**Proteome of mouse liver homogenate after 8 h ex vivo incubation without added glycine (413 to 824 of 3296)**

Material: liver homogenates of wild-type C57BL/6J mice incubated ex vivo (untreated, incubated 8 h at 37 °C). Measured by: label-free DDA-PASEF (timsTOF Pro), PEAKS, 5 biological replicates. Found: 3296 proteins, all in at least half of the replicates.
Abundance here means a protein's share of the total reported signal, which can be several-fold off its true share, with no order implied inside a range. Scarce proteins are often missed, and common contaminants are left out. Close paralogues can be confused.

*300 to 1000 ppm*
Symbol,Protein name
Abcb11,Bile salt export pump
Acaa1b,"3-ketoacyl-CoA thiolase B, peroxisomal"
Acad11,Acyl-CoA dehydrogenase family member 11
Acp1,Low molecular weight phosphotyrosine protein phosphatase
Acsl5,Long-chain-fatty-acid--CoA ligase 5
Actn1,Alpha-actinin-1
Agxt2,"Alanine--glyoxylate aminotransferase 2, mitochondrial"
Alad,Delta-aminolevulinic acid dehydratase
Aldh5a1,"Succinate-semialdehyde dehydrogenase, mitochondrial"
Amacr,Alpha-methylacyl-CoA racemase
Anxa2,Annexin A2
Asgr1,Asialoglycoprotein receptor 1
Atm,Serine-protein kinase ATM
Bckdha,"2-oxoisovalerate dehydrogenase subunit alpha, mitochondrial"
Capza2,F-actin-capping protein subunit alpha-2
Cct4,T-complex protein 1 subunit delta
Cct5,T-complex protein 1 subunit epsilon
Cfl2,Cofilin-2
Clpp,"ATP-dependent Clp protease proteolytic subunit, mitochondrial"
Cmpk1,UMP-CMP kinase
Comt,Catechol O-methyltransferase
Copb2,Coatomer subunit beta'
Cope,Coatomer subunit epsilon
Cops3,COP9 signalosome complex subunit 3
Cpq,Carboxypeptidase Q
Cpt1a,"Carnitine O-palmitoyltransferase 1, liver isoform"
Cpt2,"Carnitine O-palmitoyltransferase 2, mitochondrial"
Ctsd,Cathepsin D
Cyc1,"Cytochrome c1, heme protein, mitochondrial"
Cycs,"Cytochrome c, somatic"
Cyp27a1,"Sterol 26-hydroxylase, mitochondrial"
Cyp2d9,Cytochrome P450 2D9
Dars1,"Aspartate--tRNA ligase, cytoplasmic"
Dbi,Acyl-CoA-binding protein
Dbt,"Lipoamide acyltransferase component of branched-chain alpha-keto acid dehydrogenase complex, mitochondrial"
Dcxr,L-xylulose reductase
Ddost,Dolichyl-diphosphooligosaccharide--protein glycosyltransferase 48 kDa subunit
Dnaja1,DnaJ homolog subfamily A member 1
Dnpep,Aspartyl aminopeptidase
Echdc2,"Enoyl-CoA hydratase domain-containing protein 2, mitochondrial"
Echdc3,"Enoyl-CoA hydratase domain-containing protein 3, mitochondrial"
Eci2,Enoyl-CoA delta isomerase 2
Ehd3,EH domain-containing protein 3
Ephx1,Epoxide hydrolase 1
Eprs1,Bifunctional glutamate/proline--tRNA ligase
Esd,S-formylglutathione hydrolase
Etfdh,"Electron transfer flavoprotein-ubiquinone oxidoreductase, mitochondrial"
Ethe1,"Persulfide dioxygenase ETHE1, mitochondrial"
Fahd2a,"Oxaloacetate tautomerase Fahd2a, mitochondrial"
Fkbp2,Peptidyl-prolyl cis-trans isomerase FKBP2
Flnb,Filamin-B
Ganab,Neutral alpha-glucosidase AB
Gcat,"2-amino-3-ketobutyrate coenzyme A ligase, mitochondrial"
Gchfr,GTP cyclohydrolase 1 feedback regulatory protein
Gldc,"Glycine dehydrogenase (decarboxylating), mitochondrial"
Gls2,"Glutaminase liver isoform, mitochondrial"
Golga4,Golgin subfamily A member 4
Gpt2,Alanine aminotransferase 2
Gsr,"Glutathione reductase, mitochondrial"
Gss,Glutathione synthetase
Gstm2,Glutathione S-transferase Mu 2
Gulo,L-gulonolactone oxidase
H2az2,Histone H2A.V
Hagh,"Hydroxyacylglutathione hydrolase, mitochondrial"
Hdgf,Hepatoma-derived growth factor
Hnrnpd,Heterogeneous nuclear ribonucleoprotein D0
Hnrnpk,Heterogeneous nuclear ribonucleoprotein K
Hnrnpul1,Heterogeneous nuclear ribonucleoprotein U-like protein 1
Hsd17b12,Very-long-chain 3-oxoacyl-CoA reductase
Immt,MICOS complex subunit Mic60
Iqgap2,Ras GTPase-activating-like protein IQGAP2
Ivd,"Isovaleryl-CoA dehydrogenase, mitochondrial"
Kars1,Lysine--tRNA ligase
Kmo,Kynurenine 3-monooxygenase
Kyat1,Kynurenine--oxoglutarate transaminase 1
Kynu,Kynureninase
Lmna,Prelamin-A/C
Lonp1,"Lon protease homolog, mitochondrial"
Lrpprc,"Leucine-rich PPR motif-containing protein, mitochondrial"
Lrrc59,Leucine-rich repeat-containing protein 59
Macroh2a1,Core histone macro-H2A.1
Mccc1,"Methylcrotonoyl-CoA carboxylase subunit alpha, mitochondrial"
Mccc2,"Methylcrotonoyl-CoA carboxylase beta chain, mitochondrial"
Mia2,Melanoma inhibitory activity protein 2
Mtarc1,Mitochondrial amidoxime-reducing component 1
Mtarc2,Mitochondrial amidoxime reducing component 2
Myo1a,Unconventional myosin-Ia
Naalad2,N-acetylated-alpha-linked acidic dipeptidase 2
Nadk2,"NAD kinase 2, mitochondrial"
Nampt,Nicotinamide phosphoribosyltransferase
Naxe,NAD(P)H-hydrate epimerase
Ndufb9,NADH dehydrogenase [ubiquinone] 1 beta subcomplex subunit 9
Ndufs4,"NADH dehydrogenase [ubiquinone] iron-sulfur protein 4, mitochondrial"
Nherf1,Na(+)/H(+) exchange regulatory cofactor NHE-RF1
Nit1,Deaminated glutathione amidase
Nlrx1,NLR family member X1
Ostf1,Osteoclast-stimulating factor 1
Pabpc1,Polyadenylate-binding protein 1
Pacsin2,Protein kinase C and casein kinase substrate in neurons protein 2
Pcbd1,Pterin-4-alpha-carbinolamine dehydratase
Pex3,Peroxisomal biogenesis factor 3
Phb2,Prohibitin-2
Pnp,Purine nucleoside phosphorylase
Ppp2r1a,Serine/threonine-protein phosphatase 2A 65 kDa regulatory subunit A alpha isoform
Prpf8,Pre-mRNA-processing-splicing factor 8
Psma2,Proteasome subunit alpha type-2
Psma4,Proteasome subunit alpha type-4
Psmb1,Proteasome subunit beta type-1
Psme1,Proteasome activator complex subunit 1
Ptbp1,Polypyrimidine tract-binding protein 1
Qars1,Glutamine--tRNA ligase
Rab1a,Ras-related protein Rab-1A
Rab7a,Ras-related protein Rab-7a
Rack1,Small ribosomal subunit protein RACK1
Rdh7,Retinol dehydrogenase 7
Rmdn3,Regulator of microtubule dynamics protein 3
Rnh1,Ribonuclease inhibitor
Rpl11,Large ribosomal subunit protein uL5
Rpl27a,Large ribosomal subunit protein uL15
Rpl3,Large ribosomal subunit protein uL3
Rpl7,Large ribosomal subunit protein uL30
Rpl9,Large ribosomal subunit protein uL6
Rpn1,Dolichyl-diphosphooligosaccharide--protein glycosyltransferase subunit 1
Rpn2,Dolichyl-diphosphooligosaccharide--protein glycosyltransferase subunit 2
Rps12,Small ribosomal subunit protein eS12
Rps14,Small ribosomal subunit protein uS11
Rps16,Small ribosomal subunit protein uS9
Rps20,Small ribosomal subunit protein uS10
Rps4x,Small ribosomal subunit protein eS4
Sdhb,"Succinate dehydrogenase [ubiquinone] iron-sulfur subunit, mitochondrial"
Sec23a,Protein transport protein Sec23A
Sptbn1,"Spectrin beta chain, non-erythrocytic 1"
Syncrip,Heterogeneous nuclear ribonucleoprotein Q
Synrg,Synergin gamma
Taldo1,Transaldolase
Tars1,"Threonine--tRNA ligase 1, cytoplasmic"
Tcp1,T-complex protein 1 subunit alpha
Tf,Serotransferrin
Tln1,Talin-1
Ttc38,Tetratricopeptide repeat protein 38
Tuba4a,Tubulin alpha-4A chain
Tubb4b,Tubulin beta-4B chain
Txnrd1,"Thioredoxin reductase 1, cytoplasmic"
Ubr5,E3 ubiquitin-protein ligase UBR5
Ugdh,UDP-glucose 6-dehydrogenase
Ugt1a1,UDP-glucuronosyltransferase 1A1
Upb1,Beta-ureidopropionase
Uqcrb,Cytochrome b-c1 complex subunit 7
Usp5,Ubiquitin carboxyl-terminal hydrolase 5
Vapa,Vesicle-associated membrane protein-associated protein A
Vars1,Valine--tRNA ligase
Vcl,Vinculin
Vim,Vimentin
Wdr1,WD repeat-containing protein 1
Xdh,Xanthine dehydrogenase/oxidase

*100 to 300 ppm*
Gene name,Name
A1cf,APOBEC1 complementation factor
Aars1,"Alanine--tRNA ligase, cytoplasmic"
Abca6,ATP-binding cassette sub-family A member 6
Abcc2,ATP-binding cassette sub-family C member 2
Acad8,"Isobutyryl-CoA dehydrogenase, mitochondrial"
Acss2,"Acetyl-coenzyme A synthetase, cytoplasmic"
Actg1,"Actin, cytoplasmic 2"
Acy1,Aminoacylase-1
Ahsa1,Activator of 90 kDa heat shock protein ATPase homolog 1
Aimp1,Aminoacyl tRNA synthase complex-interacting multifunctional protein 1
Akap9,A-kinase anchor protein 9
Anxa7,Annexin A7
Ap1b1,AP-1 complex subunit beta-1
Apeh,Acylamino-acid-releasing enzyme
Aqp1,Aquaporin-1
Arcn1,Coatomer subunit delta
As3mt,Arsenite methyltransferase
Atic,Bifunctional purine biosynthesis protein ATIC
Atp11c,Phospholipid-transporting ATPase 11C
Atp2a2,Sarcoplasmic/endoplasmic reticulum calcium ATPase 2
Atp5me,"ATP synthase F(0) complex subunit e, mitochondrial"
Atp5mf,"ATP synthase F(0) complex subunit f, mitochondrial"
Atp6v1a,V-type proton ATPase catalytic subunit A
Atxn2,Ataxin-2
Bpnt1,"3'(2'),5'-bisphosphate nucleotidase 1"
Btf3,Transcription factor BTF3
Btf3l4,Transcription factor BTF3 homolog 4
Ca2,Carbonic anhydrase 2
Ca5a,"Carbonic anhydrase 5A, mitochondrial"
Capn2,Calpain-2 catalytic subunit
Capzb,F-actin-capping protein subunit beta
Cbx3,Chromobox protein homolog 3
Ccdc47,PAT complex subunit CCDC47
Cdc37,Hsp90 co-chaperone Cdc37
Ces1e,Carboxylesterase 1E
Ces3a,Carboxylesterase 3A
Chdh,"Choline dehydrogenase, mitochondrial"
Cluh,Clustered mitochondria protein homolog
Clybl,"Citramalyl-CoA lyase, mitochondrial"
Cmbl,Carboxymethylenebutenolidase homolog
Cndp2,Cytosolic non-specific dipeptidase
Cnpy2,Protein canopy homolog 2
Col6a1,Collagen alpha-1(VI) chain
Copa,Coatomer subunit alpha
Copb1,Coatomer subunit beta
Coq8a,"Atypical kinase COQ8A, mitochondrial"
Coro1c,Coronin-1C
Coro7,Coronin-7
Cox6a1,"Cytochrome c oxidase subunit 6A1, mitochondrial"
Cox6c,Cytochrome c oxidase subunit 6C
Ctnna1,Catenin alpha-1
Ctnnd1,Catenin delta-1
Cyb5b,Cytochrome b5 type B
Cyp1a2,Cytochrome P450 1A2
Cyp2c50,Cytochrome P450 2C50
Cyp3a11,Cytochrome P450 3A11
Dag1,Dystroglycan 1
Dctn1,Dynactin subunit 1
Ddb1,DNA damage-binding protein 1
Ddc,Aromatic-L-amino-acid decarboxylase
Decr2,"Peroxisomal 2,4-dienoyl-CoA reductase [(3E)-enoyl-CoA-producing]"
Dhfr,Dihydrofolate reductase
Dhx9,ATP-dependent RNA helicase A
Dnajb11,DnaJ homolog subfamily B member 11
Dnajc3,DnaJ homolog subfamily C member 3
Dnm2,Dynamin-2
Dpp3,Dipeptidyl peptidase 3
Dpp4,Dipeptidyl peptidase 4
Dpysl2,Dihydropyrimidinase-related protein 2
Dpysl3,Dihydropyrimidinase-related protein 3
Dstn,Destrin
Dync1h1,Cytoplasmic dynein 1 heavy chain 1
Dync1li2,Cytoplasmic dynein 1 light intermediate chain 2
Dynll2,"Dynein light chain 2, cytoplasmic"
Echdc1,Ethylmalonyl-CoA decarboxylase
Eif2s3x,"Eukaryotic translation initiation factor 2 subunit 3, X-linked"
Eif3a,Eukaryotic translation initiation factor 3 subunit A
Eif3b,Eukaryotic translation initiation factor 3 subunit B
Eif3c,Eukaryotic translation initiation factor 3 subunit C
Eif3d,Eukaryotic translation initiation factor 3 subunit D
Eif3g,Eukaryotic translation initiation factor 3 subunit G
Eif3m,Eukaryotic translation initiation factor 3 subunit M
Eif4a2,Eukaryotic initiation factor 4A-II
Eif4h,Eukaryotic translation initiation factor 4H
Eif6,Eukaryotic translation initiation factor 6
Entpd5,Ectonucleoside triphosphate diphosphohydrolase 5
Eppk1,Epiplakin
Eps15,Epidermal growth factor receptor substrate 15
Erp29,Endoplasmic reticulum resident protein 29
Fabp4,"Fatty acid-binding protein, adipocyte"
Fabp5,Fatty acid-binding protein 5
Fcsk,L-fucose kinase
Fga,Fibrinogen alpha chain
Fgb,Fibrinogen beta chain
Fkbp3,Peptidyl-prolyl cis-trans isomerase FKBP3
Fkbp4,Peptidyl-prolyl cis-trans isomerase FKBP4
Flna,Filamin-A
Fmo1,Flavin-containing monooxygenase 1
Fmo5,Flavin-containing monooxygenase 5
Fn1,Fibronectin
G3bp1,Ras GTPase-activating protein-binding protein 1
G3bp2,Ras GTPase-activating protein-binding protein 2
Gamt,Guanidinoacetate N-methyltransferase
Gckr,Glucokinase regulatory protein
Gclm,Glutamate--cysteine ligase regulatory subunit
Gk,Glycerol kinase
Glo1,Lactoylglutathione lyase
Gmfb,Glia maturation factor beta
Golga3,Golgin subfamily A member 3
Gpd2,"Glycerol-3-phosphate dehydrogenase, mitochondrial"
Gstm3,Glutathione S-transferase Mu 3
Gstt2,Glutathione S-transferase theta-2
Gys2,"Glycogen [starch] synthase, liver"
Hao1,2-Hydroxyacid oxidase 1
Hebp1,Heme-binding protein 1
Hk1,Hexokinase-1
Hnrnpa1,Heterogeneous nuclear ribonucleoprotein A1
Hnrnpl,Heterogeneous nuclear ribonucleoprotein L
Hnrnpm,Heterogeneous nuclear ribonucleoprotein M
Hook3,Protein Hook homolog 3
Hprt1,Hypoxanthine-guanine phosphoribosyltransferase
Hsd11b1,11-beta-hydroxysteroid dehydrogenase 1
Hsd17b13,17-beta-hydroxysteroid dehydrogenase 13
Hsd17b8,(3R)-3-hydroxyacyl-CoA dehydrogenase
Hspg2,Basement membrane-specific heparan sulfate proteoglycan core protein
Idh3a,"Isocitrate dehydrogenase [NAD] subunit alpha, mitochondrial"
Ilf2,Interleukin enhancer-binding factor 2
Isoc2a,Isochorismatase domain-containing protein 2A
Itpa,Inosine triphosphate pyrophosphatase
Kpnb1,Importin subunit beta-1
Lars1,"Leucine--tRNA ligase, cytoplasmic"
Lcp1,Plastin-2
Letm1,Mitochondrial proton/calcium exchanger protein
Lgals9,Galectin-9
Lgmn,Legumain
Lta4h,Leukotriene A-4 hydrolase
Ltf,Lactotransferrin
Mecr,"Enoyl-[acyl-carrier-protein] reductase, mitochondrial"
Mgst1,Microsomal glutathione S-transferase 1
Micu2,"Calcium uptake protein 2, mitochondrial"
Mif,Macrophage migration inhibitory factor
Mrrf,"Ribosome-recycling factor, mitochondrial"
Msn,Moesin
Mtch2,Mitochondrial carrier homolog 2
Mtco2,Cytochrome c oxidase subunit 2
Mug1,Murinoglobulin-1
Mydgf,Myeloid-derived growth factor
Naprt,Nicotinate phosphoribosyltransferase
Nat2,Arylamine N-acetyltransferase 2
Naxd,ATP-dependent (S)-NAD(P)H-hydrate dehydratase
Ndufa5,NADH dehydrogenase [ubiquinone] 1 alpha subcomplex subunit 5
Ndufb10,NADH dehydrogenase [ubiquinone] 1 beta subcomplex subunit 10
Ndufb4,NADH dehydrogenase [ubiquinone] 1 beta subcomplex subunit 4
Ndufb7,NADH dehydrogenase [ubiquinone] 1 beta subcomplex subunit 7
Ndufb8,"NADH dehydrogenase [ubiquinone] 1 beta subcomplex subunit 8, mitochondrial"
Ndufs2,"NADH dehydrogenase [ubiquinone] iron-sulfur protein 2, mitochondrial"
Ndufs8,"NADH dehydrogenase [ubiquinone] iron-sulfur protein 8, mitochondrial"
Ndufv1,"NADH dehydrogenase [ubiquinone] flavoprotein 1, mitochondrial"
Neo1,Neogenin
Nipsnap1,Protein NipSnap homolog 1
Nipsnap3b,Protein NipSnap homolog 3B
Nme1,Nucleoside diphosphate kinase A
Nono,Non-POU domain-containing octamer-binding protein
Nsfl1c,NSFL1 cofactor p47
Nup93,Nuclear pore complex protein Nup93
Opa1,"Dynamin-like GTPase OPA1, mitochondrial"
Papss2,Bifunctional 3'-phosphoadenosine 5'-phosphosulfate synthase 2
Pdcd6ip,Programmed cell death 6-interacting protein
Pdha1,"Pyruvate dehydrogenase E1 component subunit alpha, somatic form, mitochondrial"
Pdhb,"Pyruvate dehydrogenase E1 component subunit beta, mitochondrial"
Pex1,Peroxisomal ATPase PEX1
Pgrmc1,Membrane-associated progesterone receptor component 1
Pipox,Peroxisomal sarcosine oxidase
Plpbp,Pyridoxal phosphate homeostasis protein
Pon3,Serum paraoxonase/lactonase 3
Ppa2,"Inorganic pyrophosphatase 2, mitochondrial"
Ppid,Peptidyl-prolyl cis-trans isomerase D
Prkcsh,Glucosidase 2 subunit beta
Prpf19,Pre-mRNA-processing factor 19
Psma1,Proteasome subunit alpha type-1
Psma3,Proteasome subunit alpha type-3
Psma6,Proteasome subunit alpha type-6
Psmb2,Proteasome subunit beta type-2
Psmb3,Proteasome subunit beta type-3
Psmb4,Proteasome subunit beta type-4
Psmc4,26S proteasome regulatory subunit 6B
Psmc5,26S proteasome regulatory subunit 8
Psmc6,26S proteasome regulatory subunit 10B
Psmd11,26S proteasome non-ATPase regulatory subunit 11
Psmd3,26S proteasome non-ATPase regulatory subunit 3
Psmd4,26S proteasome non-ATPase regulatory subunit 4
Psmd7,26S proteasome non-ATPase regulatory subunit 7
Psme2,Proteasome activator complex subunit 2
Pter,N-acetyltaurine hydrolase
Ptgr2,Prostaglandin reductase 2
Ptpn6,Tyrosine-protein phosphatase non-receptor type 6
Ptprs,Receptor-type tyrosine-protein phosphatase S
Pzp,Pregnancy zone protein
Q5EBG8,Uncharacterized protein C1orf50 homolog
Rab14,Ras-related protein Rab-14
Rad50,DNA repair protein RAD50
Ranbp3,Ran-binding protein 3
Rap1b,Ras-related protein Rap-1b
Rbbp4,Histone-binding protein RBBP4
Reep6,Receptor expression-enhancing protein 6
Rmdn1,Regulator of microtubule dynamics protein 1
Rpl10,Large ribosomal subunit protein uL16
Rpl13,Large ribosomal subunit protein eL13
Rpl13a,Large ribosomal subunit protein uL13
Rpl14,Large ribosomal subunit protein eL14
Rpl21,Large ribosomal subunit protein eL21
Rpl23,Large ribosomal subunit protein uL14
Rpl5,Large ribosomal subunit protein uL18
Rprd1b,Regulation of nuclear pre-mRNA domain-containing protein 1B
Rps19,Small ribosomal subunit protein eS19
Rps21,Small ribosomal subunit protein eS21
Rps24,Small ribosomal subunit protein eS24
Rps25,Small ribosomal subunit protein eS25
Sart3,"Spliceosome associated factor 3, U4/U6 recycling protein"
Scly,Selenocysteine lyase
Scrn2,Secernin-2
Scrn3,Secernin-3
Sec13,Protein SEC13 homolog
Sec31a,Protein transport protein Sec31A
Selenbp1,Methanethiol oxidase
Serpina1d,Alpha-1-antitrypsin 1-4
Set,Protein SET
Sfpq,"Splicing factor, proline- and glutamine-rich"
Sfxn1,Sideroflexin-1
Slc25a20,Mitochondrial carnitine/acylcarnitine carrier protein
Slk,STE20-like serine/threonine-protein kinase
Smc3,Structural maintenance of chromosomes protein 3
Snx5,Sorting nexin-5
Ssr1,Translocon-associated protein subunit alpha
St13,Hsc70-interacting protein
Stt3a,Dolichyl-diphosphooligosaccharide--protein glycosyltransferase subunit STT3A
Sucla2,"Succinate--CoA ligase [ADP-forming] subunit beta, mitochondrial"
Svil,Supervillin
Syne1,Nesprin-1
Tbrg4,FAST kinase domain-containing protein 4
Thnsl2,Threonine synthase-like 2
Tomm22,Mitochondrial import receptor subunit TOM22 homolog
Tpmt,Thiopurine S-methyltransferase
Ttc36,Tetratricopeptide repeat protein 36
Twf1,Twinfilin-1
Txlna,Alpha-taxilin
Txn2,"Thioredoxin, mitochondrial"
Txndc5,Thioredoxin domain-containing protein 5
Ube2l3,Ubiquitin-conjugating enzyme E2 L3
Ubr4,E3 ubiquitin-protein ligase UBR4
Upf1,Regulator of nonsense transcripts 1
Uqcr10,Cytochrome b-c1 complex subunit 9
Usp14,Ubiquitin carboxyl-terminal hydrolase 14
Vapb,Vesicle-associated membrane protein-associated protein B
Vps35,Vacuolar protein sorting-associated protein 35
Xylb,Xylulose kinase
Ywhaq,14-3-3 protein theta